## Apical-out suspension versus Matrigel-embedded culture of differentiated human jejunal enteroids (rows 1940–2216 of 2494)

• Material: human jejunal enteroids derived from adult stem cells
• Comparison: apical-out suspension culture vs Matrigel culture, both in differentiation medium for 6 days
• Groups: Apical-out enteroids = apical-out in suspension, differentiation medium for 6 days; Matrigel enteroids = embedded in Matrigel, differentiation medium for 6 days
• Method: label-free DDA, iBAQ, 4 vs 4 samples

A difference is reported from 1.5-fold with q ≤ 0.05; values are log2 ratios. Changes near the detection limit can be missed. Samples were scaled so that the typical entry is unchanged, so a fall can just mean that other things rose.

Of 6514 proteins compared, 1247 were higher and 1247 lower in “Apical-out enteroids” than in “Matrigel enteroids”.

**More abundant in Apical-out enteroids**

| gene | accession | description | log2 ratio | same direction in |
| --- | --- | --- | --- | --- |
| SCRN3 | Q0VDG4 | Secernin-3 | +1.0 | 4/4 |
| ADH5 | P11766 | Alcohol dehydrogenase class-3 | +1.0 | 4/4 |
| GPI | P06744 | Glucose-6-phosphate isomerase | +1.0 | 4/4 |
| Rhoc | Q62159 | Rho-related GTP-binding protein RhoC | +1.0 | 4/4 |
| IFITM3 | Q01628 | Interferon-induced transmembrane protein 3 | +1.0 | 4/4 |
| CAP1 | Q01518 | Adenylyl cyclase-associated protein 1 | +1.0 | 4/4 |
| TJP1 | Q07157 | Tight junction protein 1 | +1.0 | 4/4 |
| COQ5 | Q5HYK3 | 2-methoxy-6-polyprenyl-1,4-benzoquinol methylase, mitochondrial | +0.9 | 4/4 |
| SACM1L | Q9NTJ5 | Phosphatidylinositol-3-phosphatase SAC1 | +0.9 | 4/4 |
| MYH9 | P35579 | Myosin-9 | +0.9 | 4/4 |
| ANXA3 | P12429 | Annexin A3 | +0.9 | 4/4 |
| CASK | O14936 | Peripheral plasma membrane protein CASK | +0.9 | 4/4 |
| CBLC | Q9ULV8 | E3 ubiquitin-protein ligase CBL-C | +0.9 | 4/4 |
| PPM1A | P35813 | Protein phosphatase 1A | +0.9 | 4/4 |
| NANS | Q9NR45 | N-acetylneuraminate-9-phosphate synthase | +0.9 | 4/4 |
| PDK2 | Q15119 | [Pyruvate dehydrogenase (acetyl-transferring)] kinase isozyme 2, mitochondrial | +0.9 | 4/4 |
| RAB27B | O00194 | Ras-related protein Rab-27B | +0.9 | 4/4 |
| NLRX1 | Q86UT6 | NLR family member X1 | +0.9 | 4/4 |
| EPN1 | Q9Y6I3 | Epsin-1 | +0.9 | 4/4 |
| IMUP | Q9GZP8 | Immortalization up-regulated protein | +0.9 | 4/4 |
| ARSD | P51689 | Arylsulfatase D | +0.9 | 4/4 |
| VAV2 | P52735 | Guanine nucleotide exchange factor VAV2 | +0.9 | 4/4 |
| TIMM29 | Q9BSF4 | Mitochondrial import inner membrane translocase subunit Tim29 | +0.9 | 4/4 |
| STXBP2 | Q15833 | Syntaxin-binding protein 2 | +0.9 | 4/4 |
| P4HB | P07237 | Protein disulfide-isomerase | +0.9 | 4/4 |
| FLNB | O75369 | Filamin-B | +0.9 | 4/4 |
| DNPEP | Q9ULA0 | Aspartyl aminopeptidase | +0.9 | 4/4 |
| ALDH9A1 | P49189 | 4-trimethylaminobutyraldehyde dehydrogenase | +0.9 | 4/4 |
| Ppp2r5b | Q6PD28 | Serine/threonine-protein phosphatase 2A 56 kDa regulatory subunit beta isoform | +0.9 | 4/4 |
| PICALM | Q13492 | Phosphatidylinositol-binding clathrin assembly protein | +0.9 | 4/4 |
| ALDH2 | P05091 | Aldehyde dehydrogenase, mitochondrial | +0.9 | 4/4 |
| GMPR2 | Q9P2T1 | GMP reductase 2 | +0.9 | 4/4 |
| ARPC3 | O15145 | Actin-related protein 2/3 complex subunit 3 | +0.9 | 4/4 |
| GAK | O14976 | Cyclin-G-associated kinase | +0.9 | 4/4 |
| NADK2 | Q4G0N4 | NAD kinase 2, mitochondrial | +0.9 | 4/4 |
| DTX3L | Q8TDB6 | E3 ubiquitin-protein ligase DTX3L | +0.9 | 4/4 |
| MYO1D | O94832 | Unconventional myosin-Id | +0.9 | 4/4 |
| OGFR | Q9NZT2 | Opioid growth factor receptor | +0.9 | 4/4 |
| MINDY1 | Q8N5J2 | Ubiquitin carboxyl-terminal hydrolase MINDY-1 | +0.9 | 4/4 |
| VWA5A | O00534 | von Willebrand factor A domain-containing protein 5A | +0.9 | 4/4 |
| GALNT7 | Q86SF2 | N-acetylgalactosaminyltransferase 7 | +0.9 | 4/4 |
| LAP3 | P28838 | Cytosol aminopeptidase | +0.9 | 4/4 |
| Pgam1 | Q9DBJ1 | Phosphoglycerate mutase 1 | +0.9 | 4/4 |
| AP3M1 | Q9Y2T2 | AP-3 complex subunit mu-1 | +0.9 | 4/4 |
| SIAE | Q9HAT2 | Sialate O-acetylesterase | +0.9 | 4/4 |
| ARFGEF1 | Q9Y6D6 | Brefeldin A-inhibited guanine nucleotide-exchange protein 1 | +0.9 | 4/4 |
| XPNPEP1 | Q9NQW7 | Xaa-Pro aminopeptidase 1 | +0.9 | 4/4 |
| SYAP1 | Q96A49 | Synapse-associated protein 1 | +0.9 | 4/4 |
| LEMD2 | Q8NC56 | LEM domain-containing protein 2 | +0.9 | 4/4 |
| ALG9 | Q9H6U8 | Alpha-1,2-mannosyltransferase ALG9 | +0.9 | 4/4 |
| EPS8L3 | Q8TE67 | Epidermal growth factor receptor kinase substrate 8-like protein 3 | +0.9 | 4/4 |
| CTSZ | Q9UBR2 | Cathepsin Z | +0.9 | 4/4 |
| AFG3L2 | Q9Y4W6 | Mitochondrial inner membrane m-AAA protease component AFG3L2 | +0.9 | 4/4 |
| NDUFB1 | O75438 | NADH dehydrogenase [ubiquinone] 1 beta subcomplex subunit 1 | +0.9 | 4/4 |
| TSPAN15 | O95858 | Tetraspanin-15 | +0.9 | 4/4 |
| ABRACL | Q9P1F3 | Costars family protein ABRACL | +0.9 | 4/4 |
| ATP6V0D1 | P61421 | V-type proton ATPase subunit d 1 | +0.9 | 4/4 |
| Ufm1 | P61961 | Ubiquitin-fold modifier 1 | +0.9 | 4/4 |
| FKBP15 | Q5T1M5 | FK506-binding protein 15 | +0.9 | 4/4 |
| PLIN3 | O60664 | Perilipin-3 | +0.9 | 4/4 |
| ACTR3 | P61158 | Actin-related protein 3 | +0.9 | 4/4 |
| MAN2A1 | Q16706 | Alpha-mannosidase 2 | +0.9 | 4/4 |
| RAB1B | Q9H0U4 | Ras-related protein Rab-1B | +0.9 | 4/4 |
| KIF13B | Q9NQT8 | Kinesin-like protein KIF13B | +0.9 | 4/4 |
| UBL7 | Q96S82 | Ubiquitin-like protein 7 | +0.9 | 4/4 |
| ARPC2 | O15144 | Actin-related protein 2/3 complex subunit 2 | +0.9 | 4/4 |
| ABCD1 | P33897 | ATP-binding cassette sub-family D member 1 | +0.9 | 4/4 |
| APOOL | Q6UXV4 | MICOS complex subunit MIC27 | +0.9 | 4/4 |
| GDI1 | P31150 | Rab GDP dissociation inhibitor alpha | +0.9 | 4/4 |
| AIFM1 | O95831 | Apoptosis-inducing factor 1, mitochondrial | +0.9 | 4/4 |
| FHL2 | Q14192 | Four and a half LIM domains protein 2 | +0.9 | 4/4 |
| SH3BGRL2 | Q9UJC5 | SH3 domain-binding glutamic acid-rich-like protein 2 | +0.9 | 4/4 |
| PMVK | Q15126 | Phosphomevalonate kinase | +0.9 | 4/4 |
| PHPT1 | Q9NRX4 | 14 kDa phosphohistidine phosphatase | +0.9 | 4/4 |
| GSTP1 | P09211 | Glutathione S-transferase P | +0.9 | 4/4 |
| GABARAPL1 | Q9H0R8 | Gamma-aminobutyric acid receptor-associated protein-like 1 | +0.9 | 4/4 |
| CCNDBP1 | O95273 | Cyclin-D1-binding protein 1 | +0.8 | 4/4 |
| PML | P29590 | Protein PML | +0.8 | 4/4 |
| ACTG1 | P63261 | Actin, cytoplasmic 2 | +0.8 | 4/4 |
| ETFA | P13804 | Electron transfer flavoprotein subunit alpha, mitochondrial | +0.8 | 4/4 |
| MYORG | Q6NSJ0 | Myogenesis-regulating glycosidase | +0.8 | 4/4 |
| DECR2 | Q9NUI1 | Peroxisomal 2,4-dienoyl-CoA reductase [(3E)-enoyl-CoA-producing] | +0.8 | 4/4 |
| STX7 | O15400 | Syntaxin-7 | +0.8 | 4/4 |
| NDUFA4 | O00483 | Cytochrome c oxidase subunit NDUFA4 | +0.8 | 4/4 |
| NAPRT | Q6XQN6 | Nicotinate phosphoribosyltransferase | +0.8 | 4/4 |
| TPD52 | P55327 | Tumor protein D52 | +0.8 | 4/4 |
| LRRC1 | Q9BTT6 | Leucine-rich repeat-containing protein 1 | +0.8 | 4/4 |
| NGEF | Q8N5V2 | Ephexin-1 | +0.8 | 4/4 |
| CARMIL1 | Q5VZK9 | F-actin-uncapping protein LRRC16A | +0.8 | 4/4 |
| LGALS9 | O00182 | Galectin-9 | +0.8 | 4/4 |
| ARHGDIA | P52565 | Rho GDP-dissociation inhibitor 1 | +0.8 | 4/4 |
| Actr2 | P61161 | Actin-related protein 2 | +0.8 | 4/4 |
| PLCG2 | P16885 | 1-phosphatidylinositol 4,5-bisphosphate phosphodiesterase gamma-2 | +0.8 | 4/4 |
| FAM3B | P58499 | Protein FAM3B | +0.8 | 4/4 |
| PAFAH1B1 | P43034 | Platelet-activating factor acetylhydrolase IB subunit beta | +0.8 | 4/4 |
| SRI | P30626 | Sorcin | +0.8 | 4/4 |
| PARP4 | Q9UKK3 | Protein mono-ADP-ribosyltransferase PARP4 | +0.8 | 4/4 |
| HKDC1 | Q2TB90 | Hexokinase HKDC1 | +0.8 | 4/4 |
| ATP5MG | O75964 | ATP synthase F(0) complex subunit g, mitochondrial | +0.8 | 4/4 |
| MAIP1 | Q8WWC4 | m-AAA protease-interacting protein 1, mitochondrial | +0.8 | 4/4 |
| CTSH | P09668 | Pro-cathepsin H | +0.8 | 4/4 |
| RTCA | O00442 | RNA 3'-terminal phosphate cyclase | +0.8 | 4/4 |
| Camk2d | Q6PHZ2 | Calcium/calmodulin-dependent protein kinase type II subunit delta | +0.8 | 4/4 |
| CLN5 | O75503 | Bis(monoacylglycero)phosphate synthase CLN5 | +0.8 | 4/4 |
| DNAJB2 | P25686 | DnaJ homolog subfamily B member 2 | +0.8 | 4/4 |
| HIP1R | O75146 | Huntingtin-interacting protein 1-related protein | +0.8 | 4/4 |
| CYP4F12 | Q9HCS2 | Cytochrome P450 4F12 | +0.8 | 4/4 |
| TMEM45B | Q96B21 | Transmembrane protein 45B | +0.8 | 4/4 |
| DDAH2 | O95865 | Putative hydrolase DDAH2 | +0.8 | 4/4 |
| Acta2 | P62737 | Actin, aortic smooth muscle | +0.8 | 4/4 |
| Cyfip2 | Q5SQX6 | Cytoplasmic FMR1-interacting protein 2 | +0.8 | 4/4 |
| WDR1 | O75083 | WD repeat-containing protein 1 | +0.8 | 4/4 |
| WDR44 | Q5JSH3 | WD repeat-containing protein 44 | +0.8 | 4/4 |
| JAGN1 | Q8N5M9 | Protein jagunal homolog 1 | +0.8 | 4/4 |
| CHMP6 | Q96FZ7 | Charged multivesicular body protein 6 | +0.8 | 4/4 |
| PPP1R11 | O60927 | E3 ubiquitin-protein ligase PPP1R11 | +0.8 | 4/4 |
| NDUFA10 | O95299 | NADH dehydrogenase [ubiquinone] 1 alpha subcomplex subunit 10, mitochondrial | +0.8 | 4/4 |
| SLC39A11 | Q8N1S5 | Zinc transporter ZIP11 | +0.8 | 4/4 |
| TPI1 | P60174 | Triosephosphate isomerase | +0.8 | 4/4 |
| SARG | Q9BW04 | Specifically androgen-regulated gene protein | +0.8 | 4/4 |
| FITM2 | Q8N6M3 | Acyl-coenzyme A diphosphatase FITM2 | +0.8 | 3/3 |
| UQCRB | P14927 | Cytochrome b-c1 complex subunit 7 | +0.8 | 4/4 |
| Ubl5 | Q9EPV8 | Ubiquitin-like protein 5 | +0.8 | 4/4 |
| CYCS | P99999 | Cytochrome c | +0.8 | 4/4 |
| PPP2R5A | Q15172 | Serine/threonine-protein phosphatase 2A 56 kDa regulatory subunit alpha isoform | +0.8 | 4/4 |
| ALAD | P13716 | Delta-aminolevulinic acid dehydratase | +0.8 | 4/4 |
| ECSIT | Q9BQ95 | Evolutionarily conserved signaling intermediate in Toll pathway, mitochondrial | +0.8 | 4/4 |
| MYO1E | Q12965 | Unconventional myosin-Ie | +0.8 | 4/4 |
| YWHAH | Q04917 | 14-3-3 protein eta | +0.8 | 4/4 |
| ADO | Q96SZ5 | 2-aminoethanethiol dioxygenase | +0.8 | 4/4 |
| TMEM184C | Q9NVA4 | Transmembrane protein 184C | +0.8 | 4/4 |
| PKN2 | Q16513 | Serine/threonine-protein kinase N2 | +0.8 | 4/4 |
| GCHFR | P30047 | GTP cyclohydrolase 1 feedback regulatory protein | +0.8 | 4/4 |
| LNPK | Q9C0E8 | Endoplasmic reticulum junction formation protein lunapark | +0.8 | 4/4 |
| ARL8B | Q9NVJ2 | ADP-ribosylation factor-like protein 8B | +0.8 | 4/4 |
| RPS6KA3 | P51812 | Ribosomal protein S6 kinase alpha-3 | +0.8 | 4/4 |
| PBDC1 | Q9BVG4 | Protein PBDC1 | +0.8 | 4/4 |
| HMGCL | P35914 | Hydroxymethylglutaryl-CoA lyase, mitochondrial | +0.8 | 4/4 |
| PRKACA | P17612 | cAMP-dependent protein kinase catalytic subunit alpha | +0.8 | 4/4 |

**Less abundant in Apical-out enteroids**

| gene name | protein id | protein | log2 ratio | same direction in |
| --- | --- | --- | --- | --- |
| COLGALT1 | Q8NBJ5 | Procollagen galactosyltransferase 1 | -0.9 | 4/4 |
| CLCN3 | P51790 | H(+)/Cl(-) exchange transporter 3 | -0.9 | 4/4 |
| KLC2 | Q9H0B6 | Kinesin light chain 2 | -0.9 | 4/4 |
| SRPRA | P08240 | Signal recognition particle receptor subunit alpha | -0.9 | 4/4 |
| PDCD5 | O14737 | Programmed cell death protein 5 | -0.9 | 4/4 |
| LBR | Q14739 | Delta(14)-sterol reductase LBR | -0.9 | 4/4 |
| PAK4 | O96013 | Serine/threonine-protein kinase PAK 4 | -0.9 | 4/4 |
| FXR1 | P51114 | RNA-binding protein FXR1 | -0.9 | 4/4 |
| RBM14 | Q96PK6 | RNA-binding protein 14 | -0.9 | 4/4 |
| NAT14 | Q8WUY8 | Probable N-acetyltransferase 14 | -0.9 | 2/2 |
| WTAP | Q15007 | Pre-mRNA-splicing regulator WTAP | -0.9 | 4/4 |
| SLC5A6 | Q9Y289 | Sodium-dependent multivitamin transporter | -0.9 | 4/4 |
| RIOX1 | Q9H6W3 | Ribosomal oxygenase 1 | -0.9 | 4/4 |
| YTHDC2 | Q9H6S0 | 3'-5' RNA helicase YTHDC2 | -0.9 | 4/4 |
| TOP2B | Q02880 | DNA topoisomerase 2-beta | -0.9 | 4/4 |
| PPP5C | P53041 | Serine/threonine-protein phosphatase 5 | -0.9 | 4/4 |
| CSDE1 | O75534 | Cold shock domain-containing protein E1 | -0.9 | 4/4 |
| OGFOD3 | Q6PK18 | 2-oxoglutarate and iron-dependent oxygenase domain-containing protein 3 | -0.9 | 4/4 |
| PSAT1 | Q9Y617 | Phosphoserine aminotransferase | -0.9 | 4/4 |
| Tra2b | P62996 | Transformer-2 protein homolog beta | -0.9 | 4/4 |
| ICMT | O60725 | Protein-S-isoprenylcysteine O-methyltransferase | -0.9 | 4/4 |
| KARS1 | Q15046 | Lysine--tRNA ligase | -0.9 | 4/4 |
| RAVER1 | Q8IY67 | Ribonucleoprotein PTB-binding 1 | -0.9 | 4/4 |
| POMP | Q9Y244 | Proteasome maturation protein | -0.9 | 4/4 |
| LPCAT2 | Q7L5N7 | Lysophosphatidylcholine acyltransferase 2 | -0.9 | 4/4 |
| AHSA1 | O95433 | Activator of 90 kDa heat shock protein ATPase homolog 1 | -0.9 | 4/4 |
| FXR2 | P51116 | RNA-binding protein FXR2 | -0.9 | 4/4 |
| TSC22D1 | Q15714 | TSC22 domain family protein 1 | -0.9 | 4/4 |
| PATL1 | Q86TB9 | Protein PAT1 homolog 1 | -0.9 | 4/4 |
| SRSF9 | Q13242 | Serine/arginine-rich splicing factor 9 | -0.9 | 4/4 |
| KDSR | Q06136 | 3-ketodihydrosphingosine reductase | -0.9 | 4/4 |
| OGA | O60502 | Protein O-GlcNAcase | -0.9 | 4/4 |
| THUMPD3 | Q9BV44 | tRNA (guanine(6)-N(2))-methyltransferase THUMP3 | -0.9 | 4/4 |
| RANGAP1 | P46060 | Ran GTPase-activating protein 1 | -0.9 | 4/4 |
| DHX15 | O43143 | ATP-dependent RNA helicase DHX15 | -0.9 | 4/4 |
| DHX30 | Q7L2E3 | ATP-dependent RNA helicase DHX30 | -0.9 | 4/4 |
| CBX3 | Q13185 | Chromobox protein homolog 3 | -0.9 | 4/4 |
| Romo1 | P60603 | Reactive oxygen species modulator 1 | -0.9 | 4/4 |
| PDLIM4 | P50479 | PDZ and LIM domain protein 4 | -0.9 | 4/4 |
| RPUSD3 | Q6P087 | Mitochondrial mRNA pseudouridine synthase RPUSD3 | -0.9 | 4/4 |
| FABP5 | Q01469 | Fatty acid-binding protein 5 | -0.9 | 4/4 |
| Snrpb/Snrpn | P27048 | Small nuclear ribonucleoprotein-associated protein B | -0.9 | 4/4 |
| SEC63 | Q9UGP8 | Translocation protein SEC63 homolog | -0.9 | 4/4 |
| NEK9 | Q8TD19 | Serine/threonine-protein kinase Nek9 | -0.9 | 4/4 |
| RPL7A | P62424 | Large ribosomal subunit protein eL8 | -0.9 | 4/4 |
| ZFP91 | Q96JP5 | E3 ubiquitin-protein ligase ZFP91 | -0.9 | 4/4 |
| Rps11 | P62281 | Small ribosomal subunit protein uS17 | -0.9 | 4/4 |
| EIF4EBP1 | Q13541 | Eukaryotic translation initiation factor 4E-binding protein 1 | -0.8 | 3/3 |
| ZNF326 | Q5BKZ1 | DBIRD complex subunit ZNF326 | -0.8 | 4/4 |
| PTMS | P20962 | Parathymosin | -0.8 | 4/4 |
| RAB23 | Q9ULC3 | Ras-related protein Rab-23 | -0.8 | 4/4 |
| LSS | P48449 | Lanosterol synthase | -0.8 | 4/4 |
| PIGT | Q969N2 | GPI-anchor transamidase component PIGT | -0.8 | 4/4 |
| PRRC2A | P48634 | Protein PRRC2A | -0.8 | 4/4 |
| LIMD1 | Q9UGP4 | LIM domain-containing protein 1 | -0.8 | 4/4 |
| DOCK7 | Q96N67 | Dedicator of cytokinesis protein 7 | -0.8 | 4/4 |
| AAGAB | Q6PD74 | Alpha- and gamma-adaptin-binding protein p34 | -0.8 | 4/4 |
| SLC25A17 | O43808 | Peroxisomal membrane protein PMP34 | -0.8 | 4/4 |
| CLIC4 | Q9Y696 | Chloride intracellular channel protein 4 | -0.8 | 4/4 |
| MTA3 | Q9BTC8 | Metastasis-associated protein MTA3 | -0.8 | 4/4 |
| CD58 | P19256 | Lymphocyte function-associated antigen 3 | -0.8 | 4/4 |
| DNAJC7 | Q99615 | DnaJ homolog subfamily C member 7 | -0.8 | 4/4 |
| TUBA1C | Q9BQE3 | Tubulin alpha-1C chain | -0.8 | 4/4 |
| SMARCA5 | O60264 | SWI/SNF-related matrix-associated actin-dependent regulator of chromatin subfamily A member 5 | -0.8 | 4/4 |
| Golga7 | Q91W53 | Golgin subfamily A member 7 | -0.8 | 4/4 |
| Rps14 | P62264 | Small ribosomal subunit protein uS11 | -0.8 | 4/4 |
| ADPGK | Q9BRR6 | ADP-dependent glucokinase | -0.8 | 4/4 |
| Rps8 | P62242 | Small ribosomal subunit protein eS8 | -0.8 | 4/4 |
| Rpl24 | Q8BP67 | Large ribosomal subunit protein eL24 | -0.8 | 4/4 |
| RPS26/RPS26P11 | P62854 | Small ribosomal subunit protein eS26 | -0.8 | 4/4 |
| RAP1GDS1 | P52306 | Rap1 GTPase-GDP dissociation stimulator 1 | -0.8 | 4/4 |
| RUVBL2 | Q9Y230 | RuvB-like 2 | -0.8 | 4/4 |
| PANK4 | Q9NVE7 | 4'-phosphopantetheine phosphatase | -0.8 | 4/4 |
| CTBP2 | P56545 | C-terminal-binding protein 2 | -0.8 | 4/4 |
| Rpl26 | P61255 | Large ribosomal subunit protein uL24 | -0.8 | 4/4 |
| SMARCD2 | Q92925 | SWI/SNF-related matrix-associated actin-dependent regulator of chromatin subfamily D member 2 | -0.8 | 4/4 |
| FBXO4 | Q9UKT5 | F-box only protein 4 | -0.8 | 4/4 |
| H2AX/H2AC1 | P16104 | Histone H2AX | -0.8 | 4/4 |
| HCFC1 | P51610 | Host cell factor 1 | -0.8 | 4/4 |
| GALNT2 | Q10471 | Polypeptide N-acetylgalactosaminyltransferase 2 | -0.8 | 4/4 |
| MYBBP1A | Q9BQG0 | Myb-binding protein 1A | -0.8 | 4/4 |
| CFAP20 | Q9Y6A4 | Cilia- and flagella-associated protein 20 | -0.8 | 4/4 |
| FAM120B | Q96EK7 | Constitutive coactivator of peroxisome proliferator-activated receptor gamma | -0.8 | 4/4 |
| LZTFL1 | Q9NQ48 | Leucine zipper transcription factor-like protein 1 | -0.8 | 4/4 |
| PPP1R13L | Q8WUF5 | RelA-associated inhibitor | -0.8 | 4/4 |
| Smarcb1 | Q9Z0H3 | SWI/SNF-related matrix-associated actin-dependent regulator of chromatin subfamily B member 1 | -0.8 | 4/4 |
| BCKDK | O14874 | Branched-chain alpha-ketoacid dehydrogenase kinase | -0.8 | 4/4 |
| Prmt1 | Q9JIF0 | Protein arginine N-methyltransferase 1 | -0.8 | 4/4 |
| TNKS1BP1 | Q9C0C2 | 182 kDa tankyrase-1-binding protein | -0.8 | 4/4 |
| RPS27L | Q71UM5 | Ribosomal protein eS27-like | -0.8 | 4/4 |
| KPNA6 | O60684 | Importin subunit alpha-7 | -0.8 | 4/4 |
| NCBP1 | Q09161 | Nuclear cap-binding protein subunit 1 | -0.8 | 4/4 |
| Sf3b1 | Q99NB9 | Splicing factor 3B subunit 1 | -0.8 | 4/4 |
| XPO1 | O14980 | Exportin-1 | -0.8 | 4/4 |
| NSUN2 | Q08J23 | RNA cytosine C(5)-methyltransferase NSUN2 | -0.8 | 4/4 |
| ARL2BP | Q9Y2Y0 | ADP-ribosylation factor-like protein 2-binding protein | -0.8 | 4/4 |
| ELAVL1 | Q15717 | ELAV-like protein 1 | -0.8 | 4/4 |
| AP1G2 | O75843 | AP-1 complex subunit gamma-like 2 | -0.8 | 4/4 |
| RWDD4 | Q6NW29 | RWD domain-containing protein 4 | -0.8 | 4/4 |
| USP39 | Q53GS9 | Ubiquitin carboxyl-terminal hydrolase 39 | -0.8 | 4/4 |
| ADSL | P30566 | Adenylosuccinate lyase | -0.8 | 4/4 |
| G3BP1 | Q13283 | Ras GTPase-activating protein-binding protein 1 | -0.8 | 4/4 |
| RRP8 | O43159 | Ribosomal RNA-processing protein 8 | -0.8 | 4/4 |
| Rps20 | P60867 | Small ribosomal subunit protein uS10 | -0.8 | 4/4 |
| RBPMS | Q93062 | RNA-binding protein with multiple splicing | -0.8 | 4/4 |
| NUP54 | Q7Z3B4 | Nucleoporin p54 | -0.8 | 4/4 |
| RPS4X | P62701 | Small ribosomal subunit protein eS4, X isoform | -0.8 | 4/4 |
| RBM4 | Q9BWF3 | RNA-binding protein 4 | -0.8 | 4/4 |
| Lsm3 | P62311 | U6 snRNA-associated Sm-like protein LSm3 | -0.8 | 4/4 |
| SLC2A1 | P11166 | Solute carrier family 2, facilitated glucose transporter member 1 | -0.8 | 4/4 |
| GNPNAT1 | Q96EK6 | Glucosamine 6-phosphate N-acetyltransferase | -0.8 | 4/4 |
| CTBP1 | Q13363 | C-terminal-binding protein 1 | -0.8 | 4/4 |
| SRSF11 | Q05519 | Serine/arginine-rich splicing factor 11 | -0.8 | 4/4 |
| EEF2 | P13639 | Elongation factor 2 | -0.8 | 4/4 |
| Rpl17 | Q9CPR4 | Large ribosomal subunit protein uL22 | -0.8 | 4/4 |
| PITRM1 | Q5JRX3 | Presequence protease, mitochondrial | -0.8 | 4/4 |
| PRPSAP2 | O60256 | Phosphoribosyl pyrophosphate synthase-associated protein 2 | -0.8 | 4/4 |
| RABIF | P47224 | Guanine nucleotide exchange factor MSS4 | -0.8 | 4/4 |
| ZC3H15 | Q8WU90 | Zinc finger CCCH domain-containing protein 15 | -0.8 | 4/4 |
| SPINT2 | O43291 | Kunitz-type protease inhibitor 2 | -0.8 | 4/4 |
| ILK | Q13418 | Scaffold protein ILK | -0.8 | 4/4 |
| TM7SF2 | O76062 | Delta(14)-sterol reductase TM7SF2 | -0.8 | 4/4 |
| SSU72 | Q9NP77 | RNA polymerase II subunit A C-terminal domain phosphatase SSU72 | -0.8 | 4/4 |
| EIF5A/EIF5AL1 | P63241 | Eukaryotic translation initiation factor 5A-1 | -0.8 | 4/4 |
| ELOVL5 | Q9NYP7 | Very long chain fatty acid elongase 5 | -0.8 | 4/4 |
| RSL1D1 | O76021 | Ribosomal L1 domain-containing protein 1 | -0.8 | 4/4 |
| ENSA | O43768 | Alpha-endosulfine | -0.7 | 4/4 |
| MRE11 | P49959 | Double-strand break repair protein MRE11 | -0.7 | 4/4 |
| IDE | P14735 | Insulin-degrading enzyme | -0.7 | 4/4 |
| SNX18 | Q96RF0 | Sorting nexin-18 | -0.7 | 4/4 |
| SART1 | O43290 | U4/U6.U5 tri-snRNP-associated protein 1 | -0.7 | 4/4 |
| PTMA | P06454 | Prothymosin alpha | -0.7 | 4/4 |
| MGMT | P16455 | Methylated-DNA--protein-cysteine methyltransferase | -0.7 | 4/4 |
| NAA30 | Q147X3 | N-alpha-acetyltransferase 30 | -0.7 | 4/4 |
| MTREX | P42285 | Exosome RNA helicase MTR4 | -0.7 | 4/4 |
| PTGES2 | Q9H7Z7 | Prostaglandin E synthase 2 | -0.7 | 4/4 |
| DARS2 | Q6PI48 | Aspartate--tRNA ligase, mitochondrial | -0.7 | 4/4 |
| RPL4 | P36578 | Large ribosomal subunit protein uL4 | -0.7 | 4/4 |